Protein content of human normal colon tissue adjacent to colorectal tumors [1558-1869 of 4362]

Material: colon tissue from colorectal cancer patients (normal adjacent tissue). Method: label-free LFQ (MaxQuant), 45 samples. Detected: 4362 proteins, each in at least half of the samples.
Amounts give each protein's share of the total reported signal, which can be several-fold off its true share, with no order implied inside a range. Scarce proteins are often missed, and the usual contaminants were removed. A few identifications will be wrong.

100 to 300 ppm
- ACADSB – Short/branched chain specific acyl-CoA dehydrogenase, mitochondrial [P45954]
- ACAT2 – Acetyl-CoA acetyltransferase, cytosolic [Q9BWD1]
- ACSF2 – Medium-chain acyl-CoA ligase ACSF2, mitochondrial [Q96CM8]
- ACTL6A – Actin-like protein 6A [O96019]
- ACTR1B – Beta-centractin [P42025]
- ACY1 – Aminoacylase-1 [Q03154]
- ADSS2 – Adenylosuccinate synthetase isozyme 2 [P30520]
- AFM – Afamin [P43652]
- AGFG1 – Arf-GAP domain and FG repeat-containing protein 1 [P52594]
- AGPAT5 – 1-acyl-sn-glycerol-3-phosphate acyltransferase epsilon [Q9NUQ2]
- ALDH1L1 – Cytosolic 10-formyltetrahydrofolate dehydrogenase [O75891]
- ANK2 – Ankyrin-2 [Q01484]
- ANK3 – Ankyrin-3 [Q12955]
- AP1G1 – AP-1 complex subunit gamma-1 [O43747]
- AP2A2 – AP-2 complex subunit alpha-2 [O94973]
- APP – Amyloid-beta precursor protein [P05067]
- AQR – RNA helicase aquarius [O60306]
- ARL1 – ADP-ribosylation factor-like protein 1 [P40616]
- ARSA – Arylsulfatase A [P15289]
- ASPH – Aspartyl/asparaginyl beta-hydroxylase [Q12797]
- ATOX1 – Copper transport protein ATOX1 [O00244]
- ATP13A1 – Endoplasmic reticulum transmembrane helix translocase [Q9HD20]
- BLMH – Bleomycin hydrolase [Q13867]
- BOLA2 – BolA-like protein 2 [Q9H3K6]
- BUB3 – Mitotic checkpoint protein BUB3 [O43684]
- C1R – Complement C1r subcomponent [P00736]
- C1S – Complement C1s subcomponent [P09871]
- CARS1 – Cysteine--tRNA ligase, cytoplasmic [P49589]
- CAVIN3 – Caveolae-associated protein 3 [Q969G5]
- CLASP2 – CLIP-associating protein 2 [O75122]
- CLCA4 – Calcium-activated chloride channel regulator 4 [Q14CN2]
- CNRIP1 – CB1 cannabinoid receptor-interacting protein 1 [Q96F85]
- COG5 – Conserved oligomeric Golgi complex subunit 5 [Q9UP83]
- COMMD3 – COMM domain-containing protein 3 [Q9UBI1]
- COPS2 – COP9 signalosome complex subunit 2 [P61201]
- CPSF3 – Cleavage and polyadenylation specificity factor subunit 3 [Q9UKF6]
- CSNK2B – Casein kinase II subunit beta [P67870]
- CYRIB – CYFIP-related Rac1 interactor B [Q9NUQ9]
- CZIB – CXXC motif containing zinc binding protein [Q9NWV4]
- DAZAP1 – DAZ-associated protein 1 [Q96EP5]
- DEK – Protein DEK [P35659]
- DIABLO – Diablo IAP-binding mitochondrial protein [Q9NR28]
- DIS3 – Exosome complex exonuclease RRP44 [Q9Y2L1]
- DNAJB1 – DnaJ homolog subfamily B member 1 [P25685]
- DPM1 – Dolichol-phosphate mannosyltransferase subunit 1 [O60762]
- DYNC1LI2 – Cytoplasmic dynein 1 light intermediate chain 2 [O43237]
- ECI2 – Enoyl-CoA delta isomerase 2 [O75521]
- EFTUD2 – 116 kDa U5 small nuclear ribonucleoprotein component [Q15029]
- EHD1 – EH domain-containing protein 1 [Q9H4M9]
- EIF3J – Eukaryotic translation initiation factor 3 subunit J [O75822]
- EIF3K – Eukaryotic translation initiation factor 3 subunit K [Q9UBQ5]
- EIF4E – Eukaryotic translation initiation factor 4E [P06730]
- EIF4G1 – Eukaryotic translation initiation factor 4 gamma 1 [Q04637]
- ELMOD2 – ELMO domain-containing protein 2 [Q8IZ81]
- EMD – Emerin [P50402]
- ENDOD1 – Endonuclease domain-containing 1 protein [O94919]
- EPB41L3 – Band 4.1-like protein 3 [Q9Y2J2]
- ETF1 – Eukaryotic peptide chain release factor subunit 1 [P62495]
- F2 – Prothrombin [P00734]
- FAM120A – Constitutive coactivator of PPAR-gamma-like protein 1 [Q9NZB2]
- FAM98B – Protein FAM98B [Q52LJ0]
- FASTKD2 – FAST kinase domain-containing protein 2, mitochondrial [Q9NYY8]
- FERMT3 – Fermitin family homolog 3 [Q86UX7]
- FKBP9 – Peptidyl-prolyl cis-trans isomerase FKBP9 [O95302]
- GALNT7 – N-acetylgalactosaminyltransferase 7 [Q86SF2]
- GNAI3 – Guanine nucleotide-binding protein G(i) subunit alpha-3 [P08754]
- GNAS – Guanine nucleotide-binding protein G(s) subunit alpha isoforms short [P63092]
- GNB2 – Guanine nucleotide-binding protein G(I)/G(S)/G(T) subunit beta-2 [P62879]
- GNG5 – Guanine nucleotide-binding protein G(I)/G(S)/G(O) subunit gamma-5 [P63218]
- GORASP2 – Golgi reassembly-stacking protein 2 [Q9H8Y8]
- GPD1L – Glycerol-3-phosphate dehydrogenase 1-like protein [Q8N335]
- GRB2 – Growth factor receptor-bound protein 2 [P62993]
- GSTT1 – Glutathione S-transferase theta-1 [P30711]
- GTF2B – Transcription initiation factor IIB [Q00403]
- HCLS1 – Hematopoietic lineage cell-specific protein [P14317]
- HNRNPUL1 – Heterogeneous nuclear ribonucleoprotein U-like protein 1 [Q9BUJ2]
- HSF1 – Heat shock factor protein 1 [Q00613]
- HSPH1 – Heat shock protein 105 kDa [Q92598]
- HUWE1 – E3 ubiquitin-protein ligase HUWE1 [Q7Z6Z7]
- IARS2 – Isoleucine--tRNA ligase, mitochondrial [Q9NSE4]
- IDH3B – Isocitrate dehydrogenase [NAD] subunit beta, mitochondrial [O43837]
- IDH3G – Isocitrate dehydrogenase [NAD] subunit gamma, mitochondrial [P51553]
- IFI16 – Gamma-interferon-inducible protein 16 [Q16666]
- IGF2BP2 – Insulin-like growth factor 2 mRNA-binding protein 2 [Q9Y6M1]
- IMPDH2 – Inosine-5'-monophosphate dehydrogenase 2 [P12268]
- ISOC2 – Isochorismatase domain-containing protein 2 [Q96AB3]
- IST1 – IST1 homolog [P53990]
- LAMA4 – Laminin subunit alpha-4 [Q16363]
- LAMTOR5 – Ragulator complex protein LAMTOR5 [O43504]
- LARS2 – Leucine--tRNA ligase, mitochondrial [Q15031]
- LBR – Delta(14)-sterol reductase LBR [Q14739]
- LLGL2 – LLGL scribble cell polarity complex component 2 [Q6P1M3]
- LRP1 – Prolow-density lipoprotein receptor-related protein 1 [Q07954]
- LRRFIP1 – Leucine-rich repeat flightless-interacting protein 1 [Q32MZ4]
- LSM2 – U6 snRNA-associated Sm-like protein LSm2 [Q9Y333]
- LSM4 – U6 snRNA-associated Sm-like protein LSm4 [Q9Y4Z0]
- LSP1 – Lymphocyte-specific protein 1 [P33241]
- M6PR – Cation-dependent mannose-6-phosphate receptor [P20645]
- MAN2A1 – Alpha-mannosidase 2 [Q16706]
- MARS1 – Methionine--tRNA ligase, cytoplasmic [P56192]
- MBOAT7 – Membrane-bound acylglycerophosphatidylinositol O-acyltransferase MBOAT7 [Q96N66]
- MEP1A – Meprin A subunit alpha [Q16819]
- MOB1A/MOB1B – MOB kinase activator 1A [Q9H8S9]
- MRPL19 – Large ribosomal subunit protein bL19m [P49406]
- MT-ND5 – NADH-ubiquinone oxidoreductase chain 5 [P03915]
- NADK2 – NAD kinase 2, mitochondrial [Q4G0N4]
- NAGA – Alpha-N-acetylgalactosaminidase [P17050]
- NAXD – ATP-dependent (S)-NAD(P)H-hydrate dehydratase [Q8IW45]
- NCAM1 – Neural cell adhesion molecule 1 [P13591]
- NDUFB8 – NADH dehydrogenase [ubiquinone] 1 beta subcomplex subunit 8, mitochondrial [O95169]
- NDUFS4 – NADH dehydrogenase [ubiquinone] iron-sulfur protein 4, mitochondrial [O43181]
- NID2 – Nidogen-2 [Q14112]
- NIPSNAP1 – Protein NipSnap homolog 1 [Q9BPW8]
- NIT1 – Deaminated glutathione amidase [Q86X76]
- NME3 – Nucleoside diphosphate kinase 3 [Q13232]
- NOP56 – Nucleolar protein 56 [O00567]
- NOP58 – Nucleolar protein 58 [Q9Y2X3]
- NUP98 – Nuclear pore complex protein Nup98-Nup96 [P52948]
- OPA1 – Dynamin-like GTPase OPA1, mitochondrial [O60313]
- OSBP – Oxysterol-binding protein 1 [P22059]
- OSBPL8 – Oxysterol-binding protein-related protein 8 [Q9BZF1]
- PABPN1 – Polyadenylate-binding protein 2 [Q86U42]
- PC – Pyruvate carboxylase, mitochondrial [P11498]
- PCCA – Propionyl-CoA carboxylase alpha chain, mitochondrial [P05165]
- PCK1 – Phosphoenolpyruvate carboxykinase, cytosolic [GTP] [P35558]
- PEA15 – Astrocytic phosphoprotein PEA-15 [Q15121]
- PEPD – Xaa-Pro dipeptidase [P12955]
- PFN2 – Profilin-2 [P35080]
- PICALM – Phosphatidylinositol-binding clathrin assembly protein [Q13492]
- PITPNB – Phosphatidylinositol transfer protein beta isoform [P48739]
- PLS3 – Plastin-3 [P13797]
- PPM1A – Protein phosphatase 1A [P35813]
- PPP5C – Serine/threonine-protein phosphatase 5 [P53041]
- PRKAB1 – 5'-AMP-activated protein kinase subunit beta-1 [Q9Y478]
- PRKAR1A – cAMP-dependent protein kinase type I-alpha regulatory subunit [P10644]
- PRMT1 – Protein arginine N-methyltransferase 1 [Q99873]
- PRPSAP2 – Phosphoribosyl pyrophosphate synthase-associated protein 2 [O60256]
- PSMB10 – Proteasome subunit beta type-10 [P40306]
- PSMC4 – 26S proteasome regulatory subunit 6B [P43686]
- PSMC5 – 26S proteasome regulatory subunit 8 [P62195]
- PSMD12 – 26S proteasome non-ATPase regulatory subunit 12 [O00232]
- PSMD3 – 26S proteasome non-ATPase regulatory subunit 3 [O43242]
- PSMD9 – 26S proteasome non-ATPase regulatory subunit 9 [O00233]
- PTGES2 – Prostaglandin E synthase 2 [Q9H7Z7]
- PTGFRN – Prostaglandin F2 receptor negative regulator [Q9P2B2]
- PTGR1 – Prostaglandin reductase 1 [Q14914]
- PTPA – Serine/threonine-protein phosphatase 2A activator [Q15257]
- PUF60 – Poly(U)-binding-splicing factor PUF60 [Q9UHX1]
- QDPR – Dihydropteridine reductase [P09417]
- RALA – Ras-related protein Ral-A [P11233]
- RAP1A – Ras-related protein Rap-1A [P62834]
- RBM14 – RNA-binding protein 14 [Q96PK6]
- RETSAT – All-trans-retinol 13,14-reductase [Q6NUM9]
- RNASET2 – Ribonuclease T2 [O00584]
- RPL38 – Large ribosomal subunit protein eL38 [P63173]
- S100B – Protein S100-B [P04271]
- S100P – Protein S100-P [P25815]
- SAFB – Scaffold attachment factor B1 [Q15424]
- SAR1B – Small COPII coat GTPase SAR1B [Q9Y6B6]
- SBDS – Ribosome maturation protein SBDS [Q9Y3A5]
- SCIN – Scinderin [Q9Y6U3]
- SCO2 – Protein SCO2 homolog, mitochondrial [O43819]
- SERPINF1 – Pigment epithelium-derived factor [P36955]
- SF3A1 – Splicing factor 3A subunit 1 [Q15459]
- SF3A2 – Splicing factor 3A subunit 2 [Q15428]
- SH3KBP1 – SH3 domain-containing kinase-binding protein 1 [Q96B97]
- SHTN1 – Shootin-1 [A0MZ66]
- SLC35A4 – SLC35A4 upstream open reading frame protein [L0R6Q1]
- SLC44A2 – Choline transporter-like protein 2 [Q8IWA5]
- SLIRP – SRA stem-loop-interacting RNA-binding protein, mitochondrial [Q9GZT3]
- SLMAP – Sarcolemmal membrane-associated protein [Q14BN4]
- SMARCA4 – SWI/SNF-related matrix-associated actin-dependent regulator of chromatin subfamily A member 4 [P51532]
- SMC1A – Structural maintenance of chromosomes protein 1A [Q14683]
- SNRNP70 – U1 small nuclear ribonucleoprotein 70 kDa [P08621]
- SNX4 – Sorting nexin-4 [O95219]
- SNX5 – Sorting nexin-5 [Q9Y5X3]
- SNX9 – Sorting nexin-9 [Q9Y5X1]
- SRPRB – Signal recognition particle receptor subunit beta [Q9Y5M8]
- STAT1 – Signal transducer and activator of transcription 1-alpha/beta [P42224]
- STAT3 – Signal transducer and activator of transcription 3 [P40763]
- STK24 – Serine/threonine-protein kinase 24 [Q9Y6E0]
- STRAP – Serine-threonine kinase receptor-associated protein [Q9Y3F4]
- SUGT1 – Protein SGT1 homolog [Q9Y2Z0]
- TBCB – Tubulin-folding cofactor B [Q99426]
- TM9SF4 – Transmembrane 9 superfamily member 4 [Q92544]
- TMEM63A – Mechanosensitive cation channel TMEM63A [O94886]
- TOMM22 – Mitochondrial import receptor subunit TOM22 homolog [Q9NS69]
- TP53I3 – Quinone oxidoreductase PIG3 [Q53FA7]
- TRA2B – Transformer-2 protein homolog beta [P62995]
- TRAM1 – Translocating chain-associated membrane protein 1 [Q15629]
- TTC38 – Tetratricopeptide repeat protein 38 [Q5R3I4]
- TUBAL3 – Tubulin alpha chain-like 3 [A6NHL2]
- U2AF1 – Splicing factor U2AF 35 kDa subunit [Q01081]
- UAP1 – UDP-N-acetylhexosamine pyrophosphorylase [Q16222]
- UBA2 – SUMO-activating enzyme subunit 2 [Q9UBT2]
- UBE2I – SUMO-conjugating enzyme UBC9 [P63279]
- UBE2M – NEDD8-conjugating enzyme Ubc12 [P61081]
- UBE2V2 – Ubiquitin-conjugating enzyme E2 variant 2 [Q15819]
- UBR4 – E3 ubiquitin-protein ligase UBR4 [Q5T4S7]
- UFL1 – E3 UFM1-protein ligase 1 [O94874]
- UGT8 – 2-hydroxyacylsphingosine 1-beta-galactosyltransferase [Q16880]
- VCAN – Versican core protein [P13611]
- VPS25 – Vacuolar protein-sorting-associated protein 25 [Q9BRG1]
- VWF – von Willebrand factor [P04275]
- WLS – Protein wntless homolog [Q5T9L3]
- XRCC1 – DNA repair protein XRCC1 [P18887]
- YTHDF2 – YTH domain-containing family protein 2 [Q9Y5A9]
- ZMPSTE24 – CAAX prenyl protease 1 homolog [O75844]

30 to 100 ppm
- ABCE1 – ATP-binding cassette sub-family E member 1 [P61221]
- ACBD3 – Golgi resident protein GCP60 [Q9H3P7]
- ACOT1 – Acyl-coenzyme A thioesterase 1 [Q86TX2]
- ACSS1 – Acetyl-coenzyme A synthetase 2-like, mitochondrial [Q9NUB1]
- ADAM10 – Disintegrin and metalloproteinase domain-containing protein 10 [O14672]
- ADK – Adenosine kinase [P55263]
- ADSL – Adenylosuccinate lyase [P30566]
- AHSA1 – Activator of 90 kDa heat shock protein ATPase homolog 1 [O95433]
- ALAD – Delta-aminolevulinic acid dehydratase [P13716]
- ALG5 – Dolichyl-phosphate beta-glucosyltransferase [Q9Y673]
- ALOX5AP – Arachidonate 5-lipoxygenase-activating protein [P20292]
- ANK1 – Ankyrin-1 [P16157]
- ANO10 – Anoctamin-10 [Q9NW15]
- ANP32E – Acidic leucine-rich nuclear phosphoprotein 32 family member E [Q9BTT0]
- AP3B1 – AP-3 complex subunit beta-1 [O00203]
- AP3M1 – AP-3 complex subunit mu-1 [Q9Y2T2]
- ARPC5L – Actin-related protein 2/3 complex subunit 5-like protein [Q9BPX5]
- BROX – BRO1 domain-containing protein BROX [Q5VW32]
- BZW1 – eIF5-mimic protein 2 [Q7L1Q6]
- CHDH – Choline dehydrogenase, mitochondrial [Q8NE62]
- CISD2 – CDGSH iron-sulfur domain-containing protein 2 [Q8N5K1]
- COASY – Bifunctional coenzyme A synthase [Q13057]
- COQ5 – 2-methoxy-6-polyprenyl-1,4-benzoquinol methylase, mitochondrial [Q5HYK3]
- CRAT – Carnitine O-acetyltransferase [P43155]
- CRK – Adapter molecule crk [P46108]
- CSNK2A1/CSNK2A3 – Casein kinase II subunit alpha [P68400]
- DBN1 – Drebrin [Q16643]
- DDX5 – Probable ATP-dependent RNA helicase DDX5 [P17844]
- DDX6 – Probable ATP-dependent RNA helicase DDX6 [P26196]
- DNAJC11 – DnaJ homolog subfamily C member 11 [Q9NVH1]
- ECHDC1 – Ethylmalonyl-CoA decarboxylase [Q9NTX5]
- EDF1 – Endothelial differentiation-related factor 1 [O60869]
- FKBP5 – Peptidyl-prolyl cis-trans isomerase FKBP5 [Q13451]
- FLOT2 – Flotillin-2 [Q14254]
- FSCN1 – Fascin [Q16658]
- GAK – Cyclin-G-associated kinase [O14976]
- GCLC – Glutamate--cysteine ligase catalytic subunit [P48506]
- GLRX3 – Glutaredoxin-3 [O76003]
- GMPPA – Mannose-1-phosphate guanylyltransferase regulatory subunit alpha [Q96IJ6]
- GNG2 – Guanine nucleotide-binding protein G(I)/G(S)/G(O) subunit gamma-2 [P59768]
- GPT – Alanine aminotransferase 1 [P24298]
- GSPT1 – Eukaryotic peptide chain release factor GTP-binding subunit ERF3A [P15170]
- HLA-DPB1 – HLA class II histocompatibility antigen, DP beta 1 chain [P04440]
- HLA-F – HLA class I histocompatibility antigen, alpha chain F [P30511]
- HMGB3 – High mobility group protein B3 [O15347]
- HSP90AB4P – Putative heat shock protein HSP 90-beta 4 [Q58FF6]
- IGF2R – Cation-independent mannose-6-phosphate receptor [P11717]
- IGLV1-47 – Immunoglobulin lambda variable 1-47 [P01700]
- ILVBL – 2-hydroxyacyl-CoA lyase 2 [A1L0T0]
- IRGQ – Immunity-related GTPase family Q protein [Q8WZA9]
- ITGAV – Integrin alpha-V [P06756]
- JAGN1 – Protein jagunal homolog 1 [Q8N5M9]
- LAMB1 – Laminin subunit beta-1 [P07942]
- LIN7C – Protein lin-7 homolog C [Q9NUP9]
- MAPK13 – Mitogen-activated protein kinase 13 [O15264]
- MCU – Calcium uniporter protein, mitochondrial [Q8NE86]
- METAP1 – Methionine aminopeptidase 1 [P53582]
- MPDU1 – Mannose-P-dolichol utilization defect 1 protein [O75352]
- MPO – Myeloperoxidase [P05164]
- MRPL22 – Large ribosomal subunit protein uL22m [Q9NWU5]
- MXRA7 – Matrix-remodeling-associated protein 7 [P84157]
- MYO1B – Unconventional myosin-Ib [O43795]
- NDUFB7 – NADH dehydrogenase [ubiquinone] 1 beta subcomplex subunit 7 [P17568]
- NDUFS7 – NADH dehydrogenase [ubiquinone] iron-sulfur protein 7, mitochondrial [O75251]
- NIF3L1 – NIF3-like protein 1 [Q9GZT8]
- NUP50 – Nuclear pore complex protein Nup50 [Q9UKX7]
- OXCT1 – Succinyl-CoA:3-ketoacid coenzyme A transferase 1, mitochondrial [P55809]
- PARN – Poly(A)-specific ribonuclease PARN [O95453]
- PBLD – Phenazine biosynthesis-like domain-containing protein [P30039]
- PCYT2 – Ethanolamine-phosphate cytidylyltransferase [Q99447]
- PDCD10 – Programmed cell death protein 10 [Q9BUL8]
- PELP1 – Proline-, glutamic acid- and leucine-rich protein 1 [Q8IZL8]
- PLCD1 – 1-phosphatidylinositol 4,5-bisphosphate phosphodiesterase delta-1 [P51178]
- PPM1F – Protein phosphatase 1F [P49593]
- PRXL2A – Peroxiredoxin-like 2A [Q9BRX8]
- PSMD5 – 26S proteasome non-ATPase regulatory subunit 5 [Q16401]
- PSPC1 – Paraspeckle component 1 [Q8WXF1]
- PTPRC – Receptor-type tyrosine-protein phosphatase C [P08575]
- PYGL – Glycogen phosphorylase, liver form [P06737]
- RAB18 – Ras-related protein Rab-18 [Q9NP72]
- RAB3GAP2 – Rab3 GTPase-activating protein non-catalytic subunit [Q9H2M9]
- RABGGTA – Geranylgeranyl transferase type-2 subunit alpha [Q92696]
- RALGAPB – Ral GTPase-activating protein subunit beta [Q86X10]
- REG4 – Regenerating islet-derived protein 4 [Q9BYZ8]
- RELA – Transcription factor p65 [Q04206]
- RO60 – RNA-binding protein RO60 [P10155]
- ROCK2 – Rho-associated protein kinase 2 [O75116]
- RUVBL2 – RuvB-like 2 [Q9Y230]
- SACM1L – Phosphatidylinositol-3-phosphatase SAC1 [Q9NTJ5]
- SDHC – Succinate dehydrogenase cytochrome b560 subunit, mitochondrial [Q99643]
- SEC61G – Protein transport protein Sec61 subunit gamma [P60059]
- SEC63 – Translocation protein SEC63 homolog [Q9UGP8]
- SERPIND1 – Heparin cofactor 2 [P05546]
- SF3B6 – Splicing factor 3B subunit 6 [Q9Y3B4]
- SNRPA1 – U2 small nuclear ribonucleoprotein A' [P09661]
- SNRPF – Small nuclear ribonucleoprotein F [P62306]
- SORBS2 – Sorbin and SH3 domain-containing protein 2 [O94875]
- SPTLC2 – Serine palmitoyltransferase 2 [O15270]
- STAT6 – Signal transducer and activator of transcription 6 [P42226]
- TKFC – Triokinase/FMN cyclase [Q3LXA3]
- TRPM4 – Transient receptor potential cation channel subfamily M member 4 [Q8TD43]
- TSNAX – Translin-associated protein X [Q99598]
- UPF1 – Regulator of nonsense transcripts 1 [Q92900]
- YARS1 – Tyrosine--tRNA ligase, cytoplasmic [P54577]